**Toluene tolerance family protein (ZMO1612) in Zymomonas mobilis**

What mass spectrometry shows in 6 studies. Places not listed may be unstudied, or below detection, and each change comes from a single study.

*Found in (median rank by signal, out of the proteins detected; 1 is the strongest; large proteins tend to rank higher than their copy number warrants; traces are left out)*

- cultured cells: #730 of 1500 (6 studies, 610 to 890)

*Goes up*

- cell pellets of Zymomonas mobilis ZM4 expressing Caulobacter crescentus glycosyl hydrolase GH3 | sucrose-adapted growth vs glucose growth | 1.7× (n=3)
- Zymomonas mobilis ZM4 cells grown in rich medium with glucose | aerobic vs anaerobic growth, rich medium, stationary phase | 1.6× (n=3)
- Zymomonas mobilis ZM4 cultures grown anaerobically | 0.1 M isobutanol vs untreated minimal medium | 1.6× (n=4)
- Zymomonas mobilis ZM4 cultures grown anaerobically | 0.15 M isobutanol vs untreated minimal medium | 1.7× (n=4)

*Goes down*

- extracellular fraction (culture supernatant) of Zymomonas mobilis ZM4 expressing Caulobacter crescentus glycosyl hydrolase GH3 | cellobiose-adapted growth vs glucose growth | 2.1× (n=3)
- extracellular fraction (culture supernatant) of Zymomonas mobilis ZM4 expressing Caulobacter crescentus glycosyl hydrolase GH3 | sucrose-adapted growth vs glucose growth | 2.2× (n=3)